ychN Protein YchN, Escherichia coli

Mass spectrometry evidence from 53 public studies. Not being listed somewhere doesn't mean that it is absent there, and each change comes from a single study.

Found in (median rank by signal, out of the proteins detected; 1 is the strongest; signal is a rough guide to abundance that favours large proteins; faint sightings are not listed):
  biofilm [no. 600 of 2400 (1 study)]
  cultured cells [no. 690 of 1800 (46 studies, middle half 570 to 830)]
  cultured cells (Escherichia coli with Escherichia phage hildybeyeler) [no. 830 of 2400 (1 study)]
  cultured cells (Escherichia coli with Eggerthella lenta) [no. 780 of 1300 (1 study)]
  cultured cells (Escherichia coli with Piromyces finnis) [no. 1000 of 1600 (1 study)]
  cultured cells (Escherichia coli with Escherichia virus T7) [no. 1600 of 2700 (1 study)]

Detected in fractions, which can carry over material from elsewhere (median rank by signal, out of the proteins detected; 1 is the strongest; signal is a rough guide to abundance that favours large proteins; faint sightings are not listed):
  cultured cells, insoluble fraction [no. 460 of 2100 (1 study)]
  cultured cells, soluble fraction [no. 520 of 2100 (1 study)]

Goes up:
  soft HA gel (44 Pa) vs stiffer HA gel (2 kPa), in Escherichia coli K-12 cells adhered for 3 h to hyaluronic acid hydrogels: 3.8x (n=3)
  editing-deficient IleRS vs wild-type IleRS, both with clpB deletion and valine added, in Escherichia coli K-12 cells: 1.5x (n=4)
  norvaline added vs no addition, editing-deficient IleRS, in Escherichia coli K-12 cells: 1.7x (n=4)
  tusA deletion vs wild type, in Escherichia coli BW25113 cells grown anaerobically in LB with nitrate: 1.8x (n=3)
  mnmA deletion vs wild type, in Escherichia coli BW25113 cells grown anaerobically in LB with nitrate: 1.9x (n=3)

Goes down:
  TMN vs water control, in biofilms of Escherichia coli strain Ec775: 1.5x (n=4)
  periplasmic hGH production (Hbp signal peptide) vs empty vector, in Escherichia coli W3110 Δrha cells carrying a rhamnose-inducible expression vector, grown in LB: quantified only in empty vector (n=3)
  periplasmic hGH production (OmpA signal peptide) vs empty vector, in Escherichia coli W3110 Δrha cells carrying a rhamnose-inducible expression vector, grown in LB: 1.6x (n=3)
  aerobic vs anaerobic growth, wild type, in Escherichia coli K-12 MG1655 cells grown in MOPS glucose minimal medium: 6.1x (n=3)
  45 min outgrowth vs stationary phase (0 min), in Escherichia coli K-12 cells growing in LB: quantified only in 0 min (n=2)
  90 min outgrowth vs stationary phase (0 min), in Escherichia coli K-12 cells growing in LB: quantified only in 0 min (n=2)
  nitroxoline-resistant mutant M10 vs wild type, in Escherichia coli ATCC 25922 grown to early stationary phase in Mueller-Hinton broth: 2.1x (n=4)
  corramycin (0.125x MIC) vs DMSO, in Escherichia coli ATCC 25922 cells grown in LB to early stationary phase: 1.8x (n=4)